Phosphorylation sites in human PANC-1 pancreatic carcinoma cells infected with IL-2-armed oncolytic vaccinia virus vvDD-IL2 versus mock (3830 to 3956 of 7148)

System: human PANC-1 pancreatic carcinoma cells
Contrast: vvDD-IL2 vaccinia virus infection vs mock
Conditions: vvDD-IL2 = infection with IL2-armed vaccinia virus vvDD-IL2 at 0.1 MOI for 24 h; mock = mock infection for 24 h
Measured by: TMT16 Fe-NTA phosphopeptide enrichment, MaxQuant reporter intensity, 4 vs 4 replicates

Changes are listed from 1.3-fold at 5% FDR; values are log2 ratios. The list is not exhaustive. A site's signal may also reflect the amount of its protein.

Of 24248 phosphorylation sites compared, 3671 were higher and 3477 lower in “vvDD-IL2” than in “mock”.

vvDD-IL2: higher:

| Gene | Residue | Accession | Protein name | Matched species | Log2 fold change | Consistent replicates | q |
| --- | --- | --- | --- | --- | --- | --- | --- |
| SMARCC2 | S555 | Q8TAQ2 | SWI/SNF complex subunit SMARCC2 | Homo sapiens | +0.7 | 4/4 | 0.0005 |
| DYNC1I2 | S101 | Q13409 | Cytoplasmic dynein 1 intermediate chain 2 | Homo sapiens | +0.7 | 4/4 | 7e-05 |
| AKAP12 | S868 | Q02952 | A-kinase anchor protein 12 | Homo sapiens | +0.7 | 4/4 | 0.0006 |
| JCAD | S1194 | Q9P266 | Junctional cadherin 5-associated protein | Homo sapiens | +0.7 | 4/4 | 0.0005 |
| SEPTIN9 | S96 | Q9UHD8 | Septin-9 | Homo sapiens | +0.7 | 4/4 | 0.006 |
| GTF3C1 | S1173 | Q12789 | General transcription factor 3C polypeptide 1 | Homo sapiens | +0.7 | 4/4 | 0.002 |
| ERMP1 | S44 | Q7Z2K6 | Endoplasmic reticulum metallopeptidase 1 | Homo sapiens | +0.7 | 4/4 | 0.0007 |
| IGF2R | S2440 | P11717 | Cation-independent mannose-6-phosphate receptor | Homo sapiens | +0.7 | 4/4 | 0.007 |
| SLC45A4 | S411 | Q5BKX6 | Solute carrier family 45 member 4 | Homo sapiens | +0.7 | 4/4 | 0.005 |
| AHCTF1 | S1402 | Q8WYP5 | Protein ELYS | Homo sapiens | +0.7 | 4/4 | 0.008 |
| VCPIP1 | S1132 | Q96JH7 | Deubiquitinating protein VCPIP1 | Homo sapiens | +0.7 | 4/4 | 0.007 |
| TTC1 | S90 | Q99614 | Tetratricopeptide repeat protein 1 | Homo sapiens | +0.7 | 4/4 | 0.002 |
| CEP170 | S667 | Q5SW79 | Centrosomal protein of 170 kDa | Homo sapiens | +0.7 | 4/4 | 0.0003 |
| COPE | S13 | O14579 | Coatomer subunit epsilon | Homo sapiens | +0.7 | 4/4 | 0.0008 |
| GOPC | S276 | Q9HD26 | Golgi-associated PDZ and coiled-coil motif-containing protein | Homo sapiens | +0.7 | 4/4 | 0.0005 |
| OPG146 | S3 | P68714 | Protein OPG146 | Vaccinia virus | +0.7 | 4/4 | 0.002 |
| EIF4A3 | S10 | P38919 | Eukaryotic initiation factor 4A-III | Homo sapiens | +0.7 | 4/4 | 0.001 |
| PBXIP1 | S469 | Q96AQ6 | Pre-B-cell leukemia transcription factor-interacting protein 1 | Homo sapiens | +0.7 | 4/4 | 0.01 |
| NCAPH | S457 | Q15003 | Condensin complex subunit 2 | Homo sapiens | +0.7 | 4/4 | 0.002 |
| CCAR1 | S1149 | Q8IX12 | Cell division cycle and apoptosis regulator protein 1 | Homo sapiens | +0.7 | 4/4 | 0.005 |
| CDC37 | S120 | Q16543 | Hsp90 co-chaperone Cdc37 | Homo sapiens | +0.7 | 4/4 | 0.0004 |
| LPCAT2 | S539 | Q7L5N7 | Lysophosphatidylcholine acyltransferase 2 | Homo sapiens | +0.7 | 4/4 | 0.003 |
| FAM120A | S417 | Q9NZB2 | Constitutive coactivator of PPAR-gamma-like protein 1 | Homo sapiens | +0.7 | 4/4 | 0.001 |
| KRT18 | S49 | P05783 | Keratin, type I cytoskeletal 18 | Homo sapiens | +0.7 | 4/4 | 0.03 |
| PHF10 | S36 | Q8WUB8 | PHD finger protein 10 | Homo sapiens | +0.7 | 4/4 | 0.001 |
| TMEM115 | S320 | Q12893 | Transmembrane protein 115 | Homo sapiens | +0.7 | 4/4 | 0.0001 |
| SPTBN1 | T1462 | Q01082 | Spectrin beta chain, non-erythrocytic 1 | Homo sapiens | +0.7 | 4/4 | 0.0008 |
| RSRC1 | S116 and/or S118 and/or S120 | Q96IZ7 | Serine/Arginine-related protein 53 | Homo sapiens | +0.7 | 4/4 | 0.006 |
| POGZ | S314 | Q7Z3K3 | Pogo transposable element with ZNF domain | Homo sapiens | +0.7 | 4/4 | 0.0003 |
| NFIC | S273 | P08651 | Nuclear factor 1 C-type | Homo sapiens | +0.7 | 4/4 | 0.003 |
| ZCCHC7 | S64 and/or S65 | Q8N3Z6 | Zinc finger CCHC domain-containing protein 7 | Homo sapiens | +0.7 | 4/4 | 0.0005 |
| FAM111A | S29 | Q96PZ2 | Serine protease FAM111A | Homo sapiens | +0.7 | 4/4 | 0.0004 |
| MADD | S692 | Q8WXG6 | MAP kinase-activating death domain protein | Homo sapiens | +0.7 | 4/4 | 0.02 |
| NBN | S509 | O60934 | Nibrin | Homo sapiens | +0.7 | 4/4 | 0.0001 |
| FMNL2 | T92 | Q96PY5 | Formin-like protein 2 | Homo sapiens | +0.7 | 4/4 | 0.01 |
| NES | S548 | P48681 | Nestin | Homo sapiens | +0.7 | 4/4 | 0.0001 |
| INF2 | S1227 | Q27J81 | Inverted formin-2 | Homo sapiens | +0.7 | 4/4 | 0.0001 |
| ZFC3H1 | T766 | O60293 | Zinc finger C3H1 domain-containing protein | Homo sapiens | +0.7 | 4/4 | 0.003 |
| FKBP4 | S451 | Q02790 | Peptidyl-prolyl cis-trans isomerase FKBP4 | Homo sapiens | +0.7 | 4/4 | 0.002 |
| CAST | S75 | P20810 | Calpastatin | Homo sapiens | +0.7 | 4/4 | 0.004 |
| TMX1 | S226 | Q9H3N1 | Thioredoxin-related transmembrane protein 1 | Homo sapiens | +0.7 | 4/4 | 0.0004 |
| TOP2A | T1406 | P11388 | DNA topoisomerase 2-alpha | Homo sapiens | +0.7 | 4/4 | 0.0005 |
| SCAF8 | S273 | Q9UPN6 | Protein SCAF8 | Homo sapiens | +0.7 | 4/4 | 0.0001 |
| ACIN1 | S1161 | Q9UKV3 | Apoptotic chromatin condensation inducer in the nucleus | Homo sapiens | +0.7 | 4/4 | 0.0002 |
| VAPB | S154 | O95292 | Vesicle-associated membrane protein-associated protein B/C | Homo sapiens | +0.7 | 4/4 | 0.002 |
| HIGD2A | S25 | Q9BW72 | HIG1 domain family member 2A, mitochondrial | Homo sapiens | +0.7 | 4/4 | 0.01 |
| OPG077 | S12 | P16714 | Telomere-binding protein OPG077 | Vaccinia virus | +0.7 | 4/4 | 0.02 |
| RBM14 | S254 | Q96PK6 | RNA-binding protein 14 | Homo sapiens | +0.7 | 4/4 | 0.0002 |
| TXLNG | S517 | Q9NUQ3 | Gamma-taxilin | Homo sapiens | +0.7 | 4/4 | 0.004 |
| DBI | S2 | P07108 | Acyl-CoA-binding protein | Homo sapiens | +0.7 | 4/4 | 0.0002 |
| UBR4 | T3621 and/or T3625 | Q5T4S7 | E3 ubiquitin-protein ligase UBR4 | Homo sapiens | +0.7 | 4/4 | 0.001 |
| LIMA1 | S543 | Q9UHB6 | LIM domain and actin-binding protein 1 | Homo sapiens | +0.7 | 4/4 | 0.001 |
| PNPLA6 | S1344 | Q8IY17 | Patatin-like phospholipase domain-containing protein 6 | Homo sapiens | +0.7 | 4/4 | 0.01 |
| MATR3 | S164 | P43243 | Matrin-3 | Homo sapiens | +0.7 | 4/4 | 0.0003 |
| SPTLC1 | S90 | O15269 | Serine palmitoyltransferase 1 | Homo sapiens | +0.7 | 4/4 | 0.002 |
| ANKRD11 | S1079 | Q6UB99 | Ankyrin repeat domain-containing protein 11 | Homo sapiens | +0.7 | 4/4 | 0.03 |
| SPINT2 | S237 | O43291 | Kunitz-type protease inhibitor 2 | Homo sapiens | +0.7 | 4/4 | 0.004 |
| SRSF4 | S298 | Q08170 | Serine/arginine-rich splicing factor 4 | Homo sapiens | +0.7 | 4/4 | 0.04 |
| SP3 | S563 | Q02447 | Transcription factor Sp3 | Homo sapiens | +0.7 | 4/4 | 0.002 |
| KLC2 | S608 | Q9H0B6 | Kinesin light chain 2 | Homo sapiens | +0.7 | 4/4 | 0.0004 |
| SRPK2 | S494 | P78362 | SRSF protein kinase 2 | Homo sapiens | +0.7 | 4/4 | 0.02 |
| MAP4 | S863 | P27816 | Microtubule-associated protein | Homo sapiens | +0.7 | 4/4 | 0.002 |
| SNX17 | S415 | Q15036 | Sorting nexin-17 | Homo sapiens | +0.7 | 4/4 | 0.0002 |

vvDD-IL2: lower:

| Gene | Site | Accession | Protein | Log2 fold change | Consistent replicates | q |
| --- | --- | --- | --- | --- | --- | --- |
| KMT2C | S836 | Q8NEZ4 | Histone-lysine N-methyltransferase 2C | -0.6 | 4/4 | 0.01 |
| POLDIP3 | S368 | Q9BY77 | Polymerase delta-interacting protein 3 | -0.6 | 4/4 | 0.004 |
| SMTN | S304 | P53814 | Smoothelin | -0.6 | 4/4 | 0.02 |
| MLLT4 | S1282 | J3KN01 | Afadin | -0.6 | 4/4 | 0.02 |
| NCOR1 | S992 | O75376 | Nuclear receptor corepressor 1 | -0.6 | 4/4 | 0.02 |
| BLM | S1353 | P54132 | RecQ-like DNA helicase BLM | -0.6 | 4/4 | 0.01 |
| YWHAG | S71 | P61981 | 14-3-3 protein gamma | -0.6 | 4/4 | 0.03 |
| JCAD | S1321 | Q9P266 | Junctional cadherin 5-associated protein | -0.6 | 4/4 | 0.002 |
| MIER1 | S488 | Q8N108 | Mesoderm induction early response protein 1 | -0.6 | 4/4 | 0.005 |
| NUFIP2 | S572 | Q7Z417 | FMR1-interacting protein NUFIP2 | -0.6 | 4/4 | 0.0007 |
| TMPO | S351 | P42166 | Lamina-associated polypeptide 2, isoform alpha | -0.6 | 4/4 | 0.001 |
| ZNF318 | T1883 | Q5VUA4 | Zinc finger protein 318 | -0.6 | 4/4 | 0.01 |
| NES | T315 | P48681 | Nestin | -0.6 | 4/4 | 0.04 |
| SLF2 | S701 | Q8IX21 | SMC5-SMC6 complex localization factor protein 2 | -0.6 | 4/4 | 0.03 |
| ZFAND3 | S122 | Q9H8U3 | AN1-type zinc finger protein 3 | -0.6 | 4/4 | 0.01 |
| UBE2O | S836 | Q9C0C9 | (E3-independent) E2 ubiquitin-conjugating enzyme | -0.6 | 4/4 | 0.002 |
| TCOF1 | S1257 | Q13428 | Treacle protein | -0.6 | 4/4 | 0.02 |
| LRRFIP1 | S564 | Q32MZ4 | Leucine-rich repeat flightless-interacting protein 1 | -0.6 | 4/4 | 0.008 |
| AHNAK | S3112 | Q09666 | Neuroblast differentiation-associated protein AHNAK | -0.6 | 4/4 | 0.02 |
| DYNC2I1 | S457 | Q8WVS4 | Cytoplasmic dynein 2 intermediate chain 1 | -0.6 | 4/4 | 0.009 |
| ZMYND8 | S1102 | Q9ULU4 | MYND-type zinc finger-containing chromatin reader ZMYND8 | -0.6 | 4/4 | 0.04 |
| ZNF185 | T241 | O15231 | Zinc finger protein 185 | -0.6 | 4/4 | 0.01 |
| BCLAF3 | S402 | A2AJT9 | BCLAF1 and THRAP3 family member 3 | -0.6 | 4/4 | 0.002 |
| NADK | S48 | O95544 | NAD kinase | -0.6 | 4/4 | 0.006 |
| RANBP2 | S1509 | P49792 | E3 SUMO-protein ligase RanBP2 | -0.6 | 4/4 | 0.002 |
| NCAPD2 | S1315 | Q15021 | Condensin complex subunit 1 | -0.6 | 4/4 | 0.007 |
| GCFC2 | S180 | P16383 | Intron Large complex component GCFC2 | -0.6 | 4/4 | 0.02 |
| SPEN | T3236 | Q96T58 | Msx2-interacting protein | -0.6 | 4/4 | 0.004 |
| ZNF594 | S50 | Q96JF6 | Zinc finger protein 594 | -0.6 | 4/4 | 0.004 |
| SNX29 | S344 | Q8TEQ0 | Sorting nexin-29 | -0.6 | 4/4 | 0.001 |
| LSR | S436 | Q86X29 | Lipolysis-stimulated lipoprotein receptor | -0.6 | 4/4 | 0.01 |
| FRMD8 | S408 | Q9BZ67 | FERM domain-containing protein 8 | -0.6 | 4/4 | 0.03 |
| CDC5L | S427 | Q99459 | Cell division cycle 5-like protein | -0.6 | 4/4 | 0.0007 |
| PPIP5K2 | S493 | O43314 | Inositol hexakisphosphate and diphosphoinositol-pentakisphosphate kinase 2 | -0.6 | 4/4 | 0.01 |
| ARHGAP21 | S1096 | Q5T5U3 | Rho GTPase-activating protein 21 | -0.6 | 4/4 | 0.003 |
| FOXA1 | S234 | P55317 | Hepatocyte nuclear factor 3-alpha | -0.6 | 4/4 | 0.01 |
| S100PBP | S72 | Q96BU1 | S100P-binding protein | -0.6 | 4/4 | 0.001 |
| MEX3D | S506 | Q86XN8 | RNA-binding protein MEX3D | -0.6 | 4/4 | 0.03 |
| SEC31A | S799 | O94979 | Protein transport protein Sec31A | -0.6 | 4/4 | 0.002 |
| PRR11 | S307 | Q96HE9 | Proline-rich protein 11 | -0.6 | 4/4 | 0.002 |
| KIAA1671 | S1441 | Q9BY89 | Uncharacterized protein KIAA1671 | -0.6 | 4/4 | 0.0008 |
| MPHOSPH8 | T454 | Q99549 | M-phase phosphoprotein 8 | -0.6 | 4/4 | 0.04 |
| PPP2R5D | S573 | Q14738 | Serine/threonine-protein phosphatase 2A 56 kDa regulatory subunit delta isoform | -0.6 | 4/4 | 0.004 |
| ITGB1BP1 | S41 | O14713 | Integrin beta-1-binding protein 1 | -0.6 | 4/4 | 0.0005 |
| ARID1B | S1625 | Q8NFD5 | AT-rich interactive domain-containing protein 1B | -0.6 | 4/4 | 0.02 |
| AHNAK | S1324 | Q09666 | Neuroblast differentiation-associated protein AHNAK | -0.6 | 4/4 | 0.0007 |
| SSX2IP | S526 | Q9Y2D8 | Afadin- and alpha-actinin-binding protein | -0.6 | 4/4 | 0.04 |
| ESPL1 | S1508 | Q14674 | Separin | -0.6 | 4/4 | 0.04 |
| TPI1 | S21 | P60174 | Triosephosphate isomerase | -0.6 | 4/4 | 0.004 |
| HUWE1 | T1905 | Q7Z6Z7 | E3 ubiquitin-protein ligase HUWE1 | -0.6 | 4/4 | 0.03 |
| ZC3HAV1 | S284 | Q7Z2W4 | Zinc finger CCCH-type antiviral protein 1 | -0.6 | 4/4 | 0.02 |
| RPL21 | T124 | P46778 | Large ribosomal subunit protein eL21 | -0.6 | 4/4 | 0.01 |
| COPG1 | T594 | Q9Y678 | Coatomer subunit gamma-1 | -0.6 | 4/4 | 0.0007 |
| SON | S1769 | P18583 | Protein SON | -0.6 | 4/4 | 0.01 |
| SON | S1783 | P18583 | Protein SON | -0.6 | 4/4 | 0.003 |
| SWAP70 | S312 | Q9UH65 | Switch-associated protein 70 | -0.6 | 4/4 | 0.01 |
| TRIP12 | T941 | Q14669 | E3 ubiquitin-protein ligase TRIP12 | -0.6 | 4/4 | 0.003 |
| CNOT10 | S521 | Q9H9A5 | CCR4-NOT transcription complex subunit 10 | -0.6 | 4/4 | 0.04 |
| HMGA1 | T39 | P17096 | High mobility group protein HMG-I/HMG-Y | -0.6 | 4/4 | 0.02 |
| BAHD1 | S184 | Q8TBE0 | Bromo adjacent homology domain-containing 1 protein | -0.6 | 4/4 | 0.0002 |
| TCF20 | S1335 | Q9UGU0 | Transcription factor 20 | -0.6 | 4/4 | 0.001 |
| CAP2 | S257 | P40123 | Adenylyl cyclase-associated protein 2 | -0.6 | 4/4 | 0.005 |
| MAP3K1 | S266 | Q13233 | Mitogen-activated protein kinase kinase kinase 1 | -0.6 | 4/4 | 0.008 |
| MYO1C | S862 | O00159 | Unconventional myosin-Ic | -0.6 | 4/4 | 0.01 |